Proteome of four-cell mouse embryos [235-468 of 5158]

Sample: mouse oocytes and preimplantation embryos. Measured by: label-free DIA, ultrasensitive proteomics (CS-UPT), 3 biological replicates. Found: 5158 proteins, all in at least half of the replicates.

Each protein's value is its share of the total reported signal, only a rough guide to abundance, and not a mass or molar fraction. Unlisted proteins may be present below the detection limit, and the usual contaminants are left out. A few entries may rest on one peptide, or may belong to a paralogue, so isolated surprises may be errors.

rank	gene_name	name	share (ppm)	seen_in
235	Tcl1b2	Protein TCL1B2	690	3/3
236	Ccdc110	Coiled-coil domain-containing protein 110	680	3/3
237	Znf496	Zinc finger protein 496	670	3/3
238	Gatd3	Glutamine amidotransferase-like class 1 domain-containing protein 3, mitochondrial	670	3/3
239	Pafah1b1	Platelet-activating factor acetylhydrolase IB subunit beta	660	3/3
240	Pls1	Plastin-1	660	3/3
241	Grhpr	Glyoxylate reductase/hydroxypyruvate reductase	650	3/3
242	Pank2	Pantothenate kinase 2, mitochondrial	650	3/3
243	Hadhb	Trifunctional enzyme subunit beta, mitochondrial	640	3/3
244	Naxe	NAD(P)H-hydrate epimerase	640	3/3
245	Atp5if1	ATPase inhibitor, mitochondrial	640	3/3
246	Cct6a	T-complex protein 1 subunit zeta	630	3/3
247	Atp6v1b2	V-type proton ATPase subunit B, brain isoform	630	3/3
248	Snx12	Sorting nexin-12	630	3/3
249	Cops4	COP9 signalosome complex subunit 4	620	3/3
250	Ube2m	NEDD8-conjugating enzyme Ubc12	610	3/3
251	Lrrc47	Leucine-rich repeat-containing protein 47	600	3/3
252	Carhsp1	Calcium-regulated heat stable protein 1	600	3/3
253	Canx	Calnexin	600	3/3
254	Fabp5	Fatty acid-binding protein 5	600	3/3
255	Oas1c	Inactive 2'-5' oligoadenylate synthetase 1C	600	3/3
256	Pdia4	Protein disulfide-isomerase A4	600	3/3
257	Mecr	Enoyl-[acyl-carrier-protein] reductase, mitochondrial	590	3/3
258	Rac1	Ras-related C3 botulinum toxin substrate 1	590	3/3
259	Cfl2	Cofilin-2	590	3/3
260	Tfam	Transcription factor A, mitochondrial	580	3/3
261	Ddt	D-dopachrome decarboxylase	580	3/3
262	Tacc3	Transforming acidic coiled-coil-containing protein 3	570	3/3
263	Cpt2	Carnitine O-palmitoyltransferase 2, mitochondrial	570	3/3
264	Get3	ATPase GET3	570	3/3
265	Ddx3x	ATP-dependent RNA helicase DDX3X	570	3/3
266	Aldh4a1	Delta-1-pyrroline-5-carboxylate dehydrogenase, mitochondrial	560	3/3
267	Atp5mf	ATP synthase F(0) complex subunit f, mitochondrial	560	3/3
268	Atp5po	ATP synthase peripheral stalk subunit OSCP, mitochondrial	560	3/3
269	Cox4i1	Cytochrome c oxidase subunit 4 isoform 1, mitochondrial	560	3/3
270	Eef1b	Elongation factor 1-beta	560	3/3
271	Cdo1	Cysteine dioxygenase type 1	550	3/3
272	Nasp	Nuclear autoantigenic sperm protein	550	3/3
273	Hint1	Adenosine 5'-monophosphoramidase HINT1	550	3/3
274	Flnb	Filamin-B	550	3/3
275	Ppib	Peptidyl-prolyl cis-trans isomerase B	550	3/3
276	Arcn1	Coatomer subunit delta	550	3/3
277	Chchd3	MICOS complex subunit Mic19	540	3/3
278	Uqcrfs1	Cytochrome b-c1 complex subunit Rieske, mitochondrial	540	3/3
279	Capzb	F-actin-capping protein subunit beta	530	3/3
280	Capza1	F-actin-capping protein subunit alpha-1	530	3/3
281	Vdac3	Non-selective voltage-gated ion channel VDAC3	520	3/3
282	Gbe1	1,4-alpha-glucan-branching enzyme	520	3/3
283	Psmf1	Proteasome inhibitor PI31 subunit	510	3/3
284	Cyb5r3	NADH-cytochrome b5 reductase 3	510	3/3
285	H2ac4/H2ac6/H2ac7/…	Histone H2A type 1-B	510	3/3
286	Tbca	Tubulin-specific chaperone A	510	3/3
287	Myh9	Myosin-9	500	3/3
288	Uchl3	Ubiquitin carboxyl-terminal hydrolase isozyme L3	500	3/3
289	Vta1	Vacuolar protein sorting-associated protein VTA1 homolog	500	3/3
290	Eea1	Early endosome antigen 1	500	3/3
291	Pa2g4	Proliferation-associated protein 2G4	500	3/3
292	Atp5f1c	ATP synthase F(1) complex subunit gamma, mitochondrial	500	3/3
293	Tmed9	Transmembrane emp24 domain-containing protein 9	500	3/3
294	Hnrnpk	Heterogeneous nuclear ribonucleoprotein K	490	3/3
295	Ecpas	Proteasome adapter and scaffold protein ECM29	490	3/3
296	Vac14	Protein VAC14 homolog	480	3/3
297	Fkbp2	Peptidyl-prolyl cis-trans isomerase FKBP2	480	3/3
298	Pabpc1	Polyadenylate-binding protein 1	480	3/3
299	Plac8	Placenta-specific gene 8 protein	480	3/3
300	Uqcrc1	Cytochrome b-c1 complex subunit 1, mitochondrial	480	3/3
301	Ube2i	SUMO-conjugating enzyme UBC9	470	3/3
302	Rbx1	E3 ubiquitin-protein ligase RBX1	470	3/3
303	Ahsa1	Activator of 90 kDa heat shock protein ATPase homolog 1	470	3/3
304	Rpl7a	Large ribosomal subunit protein eL8	470	3/3
305	Psma1	Proteasome subunit alpha type-1	470	3/3
306	Psma7	Proteasome subunit alpha type-7	470	3/3
307	Eif6	Eukaryotic translation initiation factor 6	470	3/3
308	Rab27b	Ras-related protein Rab-27B	470	3/3
309	Iars1	Isoleucine--tRNA ligase, cytoplasmic	470	3/3
310	Dync1h1	Cytoplasmic dynein 1 heavy chain 1	470	3/3
311	Niban1	Protein Niban 1	470	2/3
312	Adcy6	Adenylate cyclase type 6	470	3/3
313	Eprs1	Bifunctional glutamate/proline--tRNA ligase	460	3/3
314	Fkbp4	Peptidyl-prolyl cis-trans isomerase FKBP4	460	3/3
315	Rps9	Small ribosomal subunit protein uS4	460	3/3
316	Aifm1	Apoptosis-inducing factor 1, mitochondrial	460	3/3
317	Daglb	Diacylglycerol lipase-beta	460	3/3
318	Ube2g1	Ubiquitin-conjugating enzyme E2 G1	460	3/3
319	Tpt1	Translationally-controlled tumor protein	460	3/3
320	Apoo	MICOS complex subunit Mic26	450	3/3
321	Rars1	Arginine--tRNA ligase, cytoplasmic	450	3/3
322	Dstn	Destrin	450	3/3
323	Khdc1a/Khdc1c	KH homology domain-containing protein 1A	450	3/3
324	Ecsit	Evolutionarily conserved signaling intermediate in Toll pathway, mitochondrial	450	3/3
325	Syt5	Synaptotagmin-5	450	3/3
326	Rab5c	Ras-related protein Rab-5C	440	3/3
327	Fxr1	RNA-binding protein FXR1	440	3/3
328	Slc3a2	Amino acid transporter heavy chain SLC3A2	440	3/3
329	Rab21	Ras-related protein Rab-21	440	3/3
330	Rab3gap2	Rab3 GTPase-activating protein non-catalytic subunit	440	3/3
331	Tpd52l2	Tumor protein D54	440	3/3
332	Dlat	Dihydrolipoyllysine-residue acetyltransferase component of pyruvate dehydrogenase complex, mitochondrial	440	3/3
333	Tuba3a	Tubulin alpha-3 chain	440	3/3
334	Ube2v1	Ubiquitin-conjugating enzyme E2 variant 1	440	3/3
335	Racgap1	Rac GTPase-activating protein 1	430	3/3
336	Atp6v1e1	V-type proton ATPase subunit E 1	430	3/3
337	Uqcrc2	Cytochrome b-c1 complex subunit 2, mitochondrial	430	3/3
338	Rpl13	Large ribosomal subunit protein eL13	430	3/3
339	Rpl6	Large ribosomal subunit protein eL6	430	3/3
340	Anxa6	Annexin A6	420	3/3
341	Chdh	Choline dehydrogenase, mitochondrial	420	3/3
342	Edc4	Enhancer of mRNA-decapping protein 4	420	3/3
343	Cox6c	Cytochrome c oxidase subunit 6C	420	3/3
344	Txnl1	Thioredoxin-like protein 1	420	3/3
345	Pc	Pyruvate carboxylase, mitochondrial	420	3/3
346	Atp6v1a	V-type proton ATPase catalytic subunit A	420	3/3
347	Vps4a	Vacuolar protein sorting-associated protein 4A	410	3/3
348	Pdxp	Chronophin	410	3/3
349	Cse1l	Exportin-2	410	3/3
350	Atp6v0d1	V-type proton ATPase subunit d 1	410	3/3
351	Prkcsh	Glucosidase 2 subunit beta	410	3/3
352	Fbxw15	F-box/WD repeat-containing protein 15	410	3/3
353	Aco2	Aconitate hydratase, mitochondrial	410	3/3
354	Actn1	Alpha-actinin-1	410	3/3
355	Vma22	Vacuolar ATPase assembly protein VMA22	410	3/3
356	Hspa2	Heat shock-related 70 kDa protein 2	410	3/3
357	Ctps1	CTP synthase 1	410	3/3
358	Coro1c	Coronin-1C	400	3/3
359	Ywhah	14-3-3 protein eta	400	3/3
360	Cycs	Cytochrome c, somatic	400	3/3
361	H1-3	Histone H1.3	400	3/3
362	Pik3r1	Phosphatidylinositol 3-kinase regulatory subunit alpha	400	3/3
363	Rpl7	Large ribosomal subunit protein uL30	400	3/3
364	Hnrnpa2b1	Heterogeneous nuclear ribonucleoproteins A2/B1	400	3/3
365	Pank3	Pantothenate kinase 3	390	3/3
366	Lancl1	Glutathione S-transferase LANCL1	390	3/3
367	Kdm2b	Lysine-specific demethylase 2B	390	3/3
368	Rpn1	Dolichyl-diphosphooligosaccharide--protein glycosyltransferase subunit 1	390	3/3
369	Me2	NAD-dependent malic enzyme, mitochondrial	380	3/3
370	Ranbp1	Ran-specific GTPase-activating protein	380	3/3
371	Eif2s3y	Eukaryotic translation initiation factor 2 subunit 3, Y-linked	380	3/3
372	Cdv3	Protein CDV3	380	3/3
373	Psma6	Proteasome subunit alpha type-6	380	3/3
374	Dnaaf5	Dynein axonemal assembly factor 5	380	3/3
375	Adk	Adenosine kinase	380	3/3
376	Strn	Striatin	380	3/3
377	Nexn	Nexilin	380	3/3
378	Btf3l4	Transcription factor BTF3 homolog 4	380	3/3
379	Eif2s1	Eukaryotic translation initiation factor 2 subunit 1	380	3/3
380	Cops7a	COP9 signalosome complex subunit 7a	370	3/3
381	Jpt2	Jupiter microtubule associated homolog 2	370	3/3
382	Rpl18	Large ribosomal subunit protein eL18	370	3/3
383	Txndc5	Thioredoxin domain-containing protein 5	370	3/3
384	Vamp7	Vesicle-associated membrane protein 7	370	3/3
385	Cmpk1	UMP-CMP kinase	370	3/3
386	Astl	Astacin-like metalloendopeptidase	370	3/3
387	Cbr1	Carbonyl reductase [NADPH] 1	370	3/3
388	Ruvbl2	RuvB-like 2	370	3/3
389	Ccdc6	Coiled-coil domain-containing protein 6	370	3/3
390	Usp5	Ubiquitin carboxyl-terminal hydrolase 5	370	3/3
391	Pdha1	Pyruvate dehydrogenase E1 component subunit alpha, somatic form, mitochondrial	370	3/3
392	Diaph1	Protein diaphanous homolog 1	370	3/3
393	Atp1a1	Sodium/potassium-transporting ATPase subunit alpha-1	360	3/3
394	Mthfd1	C-1-tetrahydrofolate synthase, cytoplasmic	360	3/3
395	Pdxdc1	Pyridoxal-dependent decarboxylase domain-containing protein 1	360	3/3
396	Gps1	COP9 signalosome complex subunit 1	360	3/3
397	Qars1	Glutamine--tRNA ligase	360	3/3
398	Acot8	Acyl-coenzyme A thioesterase 8	360	3/3
399	Rps14	Small ribosomal subunit protein uS11	360	3/3
400	Igbp1	Immunoglobulin-binding protein 1	360	3/3
401	Aco1	Cytoplasmic aconitate hydratase	350	3/3
402	Qdpr	Dihydropteridine reductase	350	3/3
403	Vdac2	Non-selective voltage-gated ion channel VDAC2	350	3/3
404	Ap1b1	AP-1 complex subunit beta-1	350	3/3
405	Ddi2	Protein DDI1 homolog 2	350	3/3
406	Idh1	Isocitrate dehydrogenase [NADP] cytoplasmic	350	3/3
407	Dsp	Desmoplakin	350	3/3
408	Txnrd1	Thioredoxin reductase 1, cytoplasmic	350	3/3
409	Ncl	Nucleolin	350	3/3
410	Mapk3	Mitogen-activated protein kinase 3	350	3/3
411	Sec23a	Protein transport protein Sec23A	350	3/3
412	Eif4e3	Eukaryotic translation initiation factor 4E type 3	350	3/3
413	Tcea3	Transcription elongation factor A protein 3	340	3/3
414	Rpl31	Large ribosomal subunit protein eL31	340	3/3
415	Ebpl	Emopamil-binding protein-like	340	3/3
416	Cdk1	Cyclin-dependent kinase 1	340	3/3
417	Rnf185	E3 ubiquitin-protein ligase RNF185	340	3/3
418	Psmc1	26S proteasome regulatory subunit 4	340	3/3
419	Pdhb	Pyruvate dehydrogenase E1 component subunit beta, mitochondrial	340	3/3
420	Cct4	T-complex protein 1 subunit delta	340	3/3
421	Exoc5	Exocyst complex component 5	340	3/3
422	Spry4	Protein sprouty homolog 4	340	3/3
423	Atg16l1	Autophagy-related protein 16-1	340	3/3
424	Lamtor4	Ragulator complex protein LAMTOR4	340	3/3
425	Pitrm1	Presequence protease, mitochondrial	330	3/3
426	Sdhb	Succinate dehydrogenase [ubiquinone] iron-sulfur subunit, mitochondrial	330	3/3
427	Rpl3	Large ribosomal subunit protein uL3	330	3/3
428	Ndufa4	Cytochrome c oxidase subunit NDUFA4	330	3/3
429	Zfp57	Zinc finger protein 57	330	3/3
430	Akap12	A-kinase anchor protein 12	330	3/3
431	Rpsa	Small ribosomal subunit protein uS2	330	3/3
432	Ddx1	ATP-dependent RNA helicase DDX1	330	3/3
433	Polr2d	DNA-directed RNA polymerase II subunit RPB4	330	3/3
434	Nln	Neurolysin, mitochondrial	330	3/3
435	Nup85	Nuclear pore complex protein Nup85	330	3/3
436	Nlrp4b	NACHT, LRR and PYD domains-containing protein 4B	330	3/3
437	Ube2v2	Ubiquitin-conjugating enzyme E2 variant 2	330	3/3
438	Eif3a	Eukaryotic translation initiation factor 3 subunit A	330	3/3
439	Myh10	Myosin-10	320	3/3
440	Eif2s2	Eukaryotic translation initiation factor 2 subunit 2	320	3/3
441	Pcbp2	Poly(rC)-binding protein 2	320	3/3
442	Cept1	Choline/ethanolaminephosphotransferase 1	320	3/3
443	Cit	Citron Rho-interacting kinase	320	3/3
444	Erp29	Endoplasmic reticulum resident protein 29	320	3/3
445	Prodh	Proline dehydrogenase 1, mitochondrial	320	3/3
446	Rpl29	Large ribosomal subunit protein eL29	320	3/3
447	Anp32a	Acidic leucine-rich nuclear phosphoprotein 32 family member A	320	3/3
448	Ubr4	E3 ubiquitin-protein ligase UBR4	320	3/3
449	Arpc4	Actin-related protein 2/3 complex subunit 4	320	3/3
450	Mfge8	Lactadherin	320	3/3
451	Stx17	Syntaxin-17	320	3/3
452	Psmc2	26S proteasome regulatory subunit 7	310	3/3
453	Slc25a1	Tricarboxylate transport protein, mitochondrial	310	3/3
454	Pgam5	Serine/threonine-protein phosphatase PGAM5, mitochondrial	310	3/3
455	Rtcb	RNA-splicing ligase RtcB homolog	310	3/3
456	Sec31a	Protein transport protein Sec31A	310	3/3
457	Rab3d	Ras-related protein Rab-3D	310	3/3
458	Eif5	Eukaryotic translation initiation factor 5	310	3/3
459	Rps4x	Small ribosomal subunit protein eS4	310	3/3
460	Etfb	Electron transfer flavoprotein subunit beta	310	3/3
461	Rpl8	Large ribosomal subunit protein uL2	310	3/3
462	Sec22b	Vesicle-trafficking protein SEC22b	310	3/3
463	Huwe1	E3 ubiquitin-protein ligase HUWE1	310	3/3
464	Rap1a	Ras-related protein Rap-1A	310	3/3
465	Stoml2	Stomatin-like protein 2, mitochondrial	310	3/3
466	Tmed10	Transmembrane emp24 domain-containing protein 10	310	3/3
467	Ovgp1	Oviduct-specific glycoprotein	300	3/3
468	Usp9x	Ubiquitin carboxyl-terminal hydrolase 9X	300	3/3